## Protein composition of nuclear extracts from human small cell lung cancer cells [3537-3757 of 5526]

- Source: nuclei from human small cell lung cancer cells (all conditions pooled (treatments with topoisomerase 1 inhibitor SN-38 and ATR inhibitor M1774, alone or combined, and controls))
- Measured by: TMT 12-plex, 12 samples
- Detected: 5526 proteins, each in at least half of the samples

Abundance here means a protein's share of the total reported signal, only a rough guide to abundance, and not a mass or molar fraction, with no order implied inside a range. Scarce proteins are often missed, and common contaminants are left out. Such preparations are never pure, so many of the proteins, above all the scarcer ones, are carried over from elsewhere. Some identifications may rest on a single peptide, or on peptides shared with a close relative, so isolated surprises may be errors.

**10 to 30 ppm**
ABCB6 (ATP-binding cassette sub-family B member 6) [Q9NP58]; ABCB8 (Mitochondrial potassium channel ATP-binding subunit) [Q9NUT2]; ABLIM1 (Actin-binding LIM protein 1) [O14639]; ABR (Active breakpoint cluster region-related protein) [Q12979]; ABRACL (Costars family protein ABRACL) [Q9P1F3]; ACAA1 (3-ketoacyl-CoA thiolase, peroxisomal) [P09110]; ACBD3 (Golgi resident protein GCP60) [Q9H3P7]; ACBD7 (Acyl-CoA-binding domain-containing protein 7) [Q8N6N7]; ACOT13 (Acyl-coenzyme A thioesterase 13) [Q9NPJ3]; ACTL6B (Actin-like protein 6B) [O94805]; AFG2B (ATPase family gene 2 protein homolog B) [Q9BVQ7]; AGFG1 (Arf-GAP domain and FG repeat-containing protein 1) [P52594].
AGPAT1 (1-acyl-sn-glycerol-3-phosphate acyltransferase alpha) [Q99943]; ALG1 (Chitobiosyldiphosphodolichol beta-mannosyltransferase) [Q9BT22]; ALG9 (Alpha-1,2-mannosyltransferase ALG9) [Q9H6U8]; AMOT (Angiomotin) [Q4VCS5]; ARG1 (Arginase-1) [P05089]; ASPM (Abnormal spindle-like microcephaly-associated protein) [Q8IZT6]; ATG4B (Cysteine protease ATG4B) [Q9Y4P1]; AURKA (Aurora kinase A) [O14965]; BRMS1L (Breast cancer metastasis-suppressor 1-like protein) [Q5PSV4]; C6orf47 (Uncharacterized protein C6orf47) [O95873]; CA8 (Carbonic anhydrase-related protein) [P35219]; CBS (Cystathionine beta-synthase) [P35520].
CBX4 (E3 SUMO-protein ligase CBX4) [O00257]; CCDC25 (Coiled-coil domain-containing protein 25) [Q86WR0]; CCNA2 (Cyclin-A2) [P20248]; CDH7 (Cadherin-7) [Q9ULB5]; CDK9 (Cyclin-dependent kinase 9) [P50750]; CECR2 (Chromatin remodeling regulator CECR2) [Q9BXF3]; CELF4 (CUGBP Elav-like family member 4) [Q9BZC1]; CEND1 (Cell cycle exit and neuronal differentiation protein 1) [Q8N111]; CENPI (Centromere protein I) [Q92674]; CEP131 (Centrosomal protein of 131 kDa) [Q9UPN4]; CEP250 (Centrosome-associated protein CEP250) [Q9BV73]; CERT1 (Ceramide transfer protein) [Q9Y5P4].
CFDP1 (Craniofacial development protein 1) [Q9UEE9]; CHEK2 (Serine/threonine-protein kinase Chk2) [O96017]; CHUK (Inhibitor of nuclear factor kappa-B kinase subunit alpha) [O15111]; CIAO2B (Cytosolic iron-sulfur assembly component 2B) [Q9Y3D0]; CKS1B (Cyclin-dependent kinases regulatory subunit 1) [P61024]; CLGN (Calmegin) [O14967]; CMC4 (Cx9C motif-containing protein 4) [P56277]; CNNM3 (Metal transporter CNNM3) [Q8NE01]; COA7 (Cytochrome c oxidase assembly factor 7) [Q96BR5]; COX17 (Cytochrome c oxidase copper chaperone) [Q14061]; COX8A (Cytochrome c oxidase subunit 8A, mitochondrial) [P10176]; CRYBG1 (Beta/gamma crystallin domain-containing protein 1) [Q9Y4K1].
CTAG1A (Cancer/testis antigen 1) [P78358]; CUL2 (Cullin-2) [Q13617]; DDR1 (Epithelial discoidin domain-containing receptor 1) [Q08345]; DEPDC1B (DEP domain-containing protein 1B) [Q8WUY9]; DERL2 (Derlin-2) [Q9GZP9]; DHRS1 (Dehydrogenase/reductase SDR family member 1) [Q96LJ7]; DHX35 (Probable ATP-dependent RNA helicase DHX35) [Q9H5Z1]; DLGAP5 (Disks large-associated protein 5) [Q15398]; DNAJB12 (DnaJ homolog subfamily B member 12) [Q9NXW2]; DNPH1 (5-hydroxymethyl-dUMP N-hydrolase) [O43598]; DOP1B (Protein DOP1B) [Q9Y3R5]; DSCC1 (Sister chromatid cohesion protein DCC1) [Q9BVC3].
EFNA5 (Ephrin-A5) [P52803]; EHBP1L1 (EH domain-binding protein 1-like protein 1) [Q8N3D4]; EIF2B2 (Translation initiation factor eIF2B subunit beta) [P49770]; EIPR1 (EARP and GARP complex-interacting protein 1) [Q53HC9]; EPS15L1 (Epidermal growth factor receptor substrate 15-like 1) [Q9UBC2]; EPS8 (Epidermal growth factor receptor kinase substrate 8) [Q12929]; ERAS (GTPase ERas) [Q7Z444]; ERGIC3 (Endoplasmic reticulum-Golgi intermediate compartment protein 3) [Q9Y282]; ESRP2 (Epithelial splicing regulatory protein 2) [Q9H6T0]; ESRRA (Steroid hormone receptor ERR1) [P11474]; FAM98A (Protein FAM98A) [Q8NCA5]; FASTKD2 (FAST kinase domain-containing protein 2, mitochondrial) [Q9NYY8].
FBXO11 (F-box only protein 11) [Q86XK2]; FDX2 (Ferredoxin-2, mitochondrial) [Q6P4F2]; FHIP1B (FHF complex subunit HOOK-interacting protein 1B) [Q8N612]; FHL1 (Four and a half LIM domains protein 1) [Q13642]; FIBP (Acidic fibroblast growth factor intracellular-binding protein) [O43427]; FN1 (Fibronectin) [P02751]; GCLM (Glutamate--cysteine ligase regulatory subunit) [P48507]; GET4 (Golgi to ER traffic protein 4 homolog) [Q7L5D6]; GLA (Alpha-galactosidase A) [P06280]; GMNN (Geminin) [O75496]; GNB4 (Guanine nucleotide-binding protein subunit beta-4) [Q9HAV0]; GNE (Bifunctional UDP-N-acetylglucosamine 2-epimerase/N-acetylmannosamine kinase) [Q9Y223].
GPAT4 (Glycerol-3-phosphate acyltransferase 4) [Q86UL3]; GPN3 (GPN-loop GTPase 3) [Q9UHW5]; GPX4 (Phospholipid hydroperoxide glutathione peroxidase GPX4) [P36969]; GTPBP8 (GTP-binding protein 8) [Q8N3Z3]; HDHD2 (Haloacid dehalogenase-like hydrolase domain-containing protein 2) [Q9H0R4]; HMG20B (SWI/SNF-related matrix-associated actin-dependent regulator of chromatin subfamily E member 1-related) [Q9P0W2]; HOXB7 (Homeobox protein Hox-B7) [P09629]; HSPA6 (Heat shock 70 kDa protein 6) [P17066]; HYPK (Huntingtin-interacting protein K) [Q9NX55]; ICE1 (Little elongation complex subunit 1) [Q9Y2F5]; ISCA1 (Iron-sulfur cluster assembly 1 homolog, mitochondrial) [Q9BUE6]; JADE3 (Protein Jade-3) [Q92613].
KDM1B (Lysine-specific histone demethylase 2) [Q8NB78]; KDM4A (Lysine-specific demethylase 4A) [O75164]; KIF14 (Kinesin-like protein KIF14) [Q15058]; KRAS (GTPase KRas) [P01116]; KTI12 (Protein KTI12 homolog) [Q96EK9]; LAMP1 (Lysosome-associated membrane glycoprotein 1) [P11279]; LGMN (Legumain) [Q99538]; LMF2 (Lipase maturation factor 2) [Q9BU23]; LSM3 (U6 snRNA-associated Sm-like protein LSm3) [P62310]; MAGEB1 (Melanoma-associated antigen B1) [P43366]; MAP1LC3B (Microtubule-associated protein 1 light chain 3 beta) [Q9GZQ8]; MAP7 (Ensconsin) [Q14244].
MAP7D3 (MAP7 domain-containing protein 3) [Q8IWC1]; MBIP (MAP3K12-binding inhibitory protein 1) [Q9NS73]; MCRS1 (Microspherule protein 1) [Q96EZ8]; MEST (Mesoderm-specific transcript homolog protein) [Q5EB52]; MGST3 (Glutathione S-transferase 3, mitochondrial) [O14880]; MIEN1 (Migration and invasion enhancer 1) [Q9BRT3]; MKS1 (Tectonic-like complex member MKS1) [Q9NXB0]; MRI1 (Methylthioribose-1-phosphate isomerase) [Q9BV20]; MRPS16 (Small ribosomal subunit protein bS16m) [Q9Y3D3]; MTA3 (Metastasis-associated protein MTA3) [Q9BTC8]; MTFR1L (Mitochondrial fission regulator 1-like) [Q9H019]; NAA50 (N-alpha-acetyltransferase 50) [Q9GZZ1].
NCOR2 (Nuclear receptor corepressor 2) [Q9Y618]; NDUFA7 (NADH dehydrogenase [ubiquinone] 1 alpha subcomplex subunit 7) [O95182]; NDUFS4 (NADH dehydrogenase [ubiquinone] iron-sulfur protein 4, mitochondrial) [O43181]; NIBAN2 (Protein Niban 2) [Q96TA1]; NOM1 (Nucleolar MIF4G domain-containing protein 1) [Q5C9Z4]; NPAT (Protein NPAT) [Q14207]; NUDT3 (Diphosphoinositol polyphosphate phosphohydrolase 1) [O95989]; NXT1 (NTF2-related export protein 1) [Q9UKK6]; OBI1 (ORC ubiquitin ligase 1) [Q5W0B1]; OCC1 (Overexpressed in colon carcinoma 1 protein) [Q8TAD7]; OCLN (Occludin) [Q16625]; OSBPL3 (Oxysterol-binding protein-related protein 3) [Q9H4L5].
OTULINL (Inactive ubiquitin thioesterase OTULINL) [Q9NUU6]; PACS2 (Phosphofurin acidic cluster sorting protein 2) [Q86VP3]; PATL1 (Protein PAT1 homolog 1) [Q86TB9]; PCBP4 (Poly(rC)-binding protein 4) [P57723]; PCGF5 (Polycomb group RING finger protein 5) [Q86SE9]; PDK3 ([Pyruvate dehydrogenase (acetyl-transferring)] kinase isozyme 3, mitochondrial) [Q15120]; PFAS (Phosphoribosylformylglycinamidine synthase) [O15067]; PGM2 (Phosphopentomutase) [Q96G03]; PGRMC2 (Membrane-associated progesterone receptor component 2) [O15173]; PHF21A (PHD finger protein 21A) [Q96BD5]; PHPT1 (14 kDa phosphohistidine phosphatase) [Q9NRX4]; PLCG1 (1-phosphatidylinositol 4,5-bisphosphate phosphodiesterase gamma-1) [P19174].
PLEKHA6 (Pleckstrin homology domain-containing family A member 6) [Q9Y2H5]; PNPLA8 (Calcium-independent phospholipase A2-gamma) [Q9NP80]; PODXL2 (Podocalyxin-like protein 2) [Q9NZ53]; POLA2 (DNA polymerase alpha subunit B) [Q14181]; POLR3F (DNA-directed RNA polymerase III subunit RPC6) [Q9H1D9]; PPP1R12B (Protein phosphatase 1 regulatory subunit 12B) [O60237]; PPP1R3F (Protein phosphatase 1 regulatory subunit 3F) [Q6ZSY5]; PRKAR1B (cAMP-dependent protein kinase type I-beta regulatory subunit) [P31321]; PRMT3 (Protein arginine N-methyltransferase 3) [O60678]; PRR15L (Proline-rich protein 15-like protein) [Q9BU68]; PSMB2 (Proteasome subunit beta type-2) [P49721]; PTCD1 (Pentatricopeptide repeat-containing protein 1, mitochondrial) [O75127].
PTP4A2 (Protein tyrosine phosphatase type IVA 2) [Q12974]; PTPMT1 (Phosphatidylglycerophosphatase and protein-tyrosine phosphatase 1) [Q8WUK0]; PTRH2 (Peptidyl-tRNA hydrolase 2, mitochondrial) [Q9Y3E5]; PTTG1IP (Pituitary tumor-transforming gene 1 protein-interacting protein) [P53801]; PVR (Poliovirus receptor) [P15151]; QSER1 (Glutamine and serine-rich protein 1) [Q2KHR3]; RAB33B (Ras-related protein Rab-33B) [Q9H082]; RAD51AP1 (RAD51-associated protein 1) [Q96B01]; RAD54L2 (Helicase ARIP4) [Q9Y4B4]; RAPH1 (Ras-associated and pleckstrin homology domains-containing protein 1) [Q70E73]; RDH11 (Retinol dehydrogenase 11) [Q8TC12]; RIDA (2-iminobutanoate/2-iminopropanoate deaminase) [P52758].
RPP14 (Ribonuclease P protein subunit p14) [O95059]; RPS6KA3 (Ribosomal protein S6 kinase alpha-3) [P51812]; RTEL1 (Regulator of telomere elongation helicase 1) [Q9NZ71]; SARG (Specifically androgen-regulated gene protein) [Q9BW04]; SEC24D (Protein transport protein Sec24D) [O94855]; SENP2 (Sentrin-specific protease 2) [Q9HC62]; SGF29 (SAGA-associated factor 29) [Q96ES7]; SH3GL1 (Endophilin-A2) [Q99961]; SLC33A1 (Acetyl-coenzyme A transporter 1) [O00400]; SLIT1 (Slit homolog 1 protein) [O75093]; SMYD5 (Protein-lysine N-trimethyltransferase SMYD5) [Q6GMV2]; SNX5 (Sorting nexin-5) [Q9Y5X3].
SNX6 (Sorting nexin-6) [Q9UNH7]; SPNS1 (Protein spinster homolog 1) [Q9H2V7]; SQLE (Squalene monooxygenase) [Q14534]; SRSF8 (Serine/arginine-rich splicing factor 8) [Q9BRL6]; SSH3 (Protein phosphatase Slingshot homolog 3) [Q8TE77]; STAMBP (STAM-binding protein) [O95630]; STARD10 (START domain-containing protein 10) [Q9Y365]; STIM2 (Stromal interaction molecule 2) [Q9P246]; STK4 (Serine/threonine-protein kinase 4) [Q13043]; STX10 (Syntaxin-10) [O60499]; SUV39H1 (Histone-lysine N-methyltransferase SUV39H1) [O43463]; SYN2 (Synapsin-2) [Q92777].
TFDP1 (Transcription factor Dp-1) [Q14186]; THY1 (Thy-1 membrane glycoprotein) [P04216]; TIMMDC1 (Complex I assembly factor TIMMDC1, mitochondrial) [Q9NPL8]; TMEM106B (Transmembrane protein 106B) [Q9NUM4]; TMEM132A (Transmembrane protein 132A) [Q24JP5]; TMEM97 (Sigma intracellular receptor 2) [Q5BJF2]; TRAF2 (TNF receptor-associated factor 2) [Q12933]; TWF1 (Twinfilin-1) [Q12792]; TXNDC12 (Thioredoxin domain-containing protein 12) [O95881]; UBR7 (Putative E3 ubiquitin-protein ligase UBR7) [Q8N806]; UPF3A (Regulator of nonsense transcripts 3A) [Q9H1J1]; UQCC4 (Ubiquinol-cytochrome c reductase complex assembly factor 4) [Q4G0I0].
UTP25 (U3 small nucleolar RNA-associated protein 25 homolog) [Q68CQ4]; UTRN (Utrophin) [P46939]; VPS13C (Intermembrane lipid transfer protein VPS13C) [Q709C8]; VPS4A (Vacuolar protein sorting-associated protein 4A) [Q9UN37]; VTI1B (Vesicle transport through interaction with t-SNAREs homolog 1B) [Q9UEU0]; VWA8 (von Willebrand factor A domain-containing protein 8) [A3KMH1]; WASF1 (Actin-binding protein WASF1) [Q92558]; WDR13 (WD repeat-containing protein 13) [Q9H1Z4]; WEE1 (Wee1-like protein kinase) [P30291]; WWP2 (NEDD4-like E3 ubiquitin-protein ligase WWP2) [O00308]; XIRP1 (Xin actin-binding repeat-containing protein 1) [Q702N8]; XYLT1 (Xylosyltransferase 1) [Q86Y38].
YKT6 (Synaptobrevin homolog YKT6) [O15498]; ZIC2 (Zinc finger protein ZIC 2) [O95409]; ZNF146 (Zinc finger protein OZF) [Q15072]; ZNF407 (Zinc finger protein 407) [Q9C0G0]; ZNF580 (Zinc finger protein 580) [Q9UK33].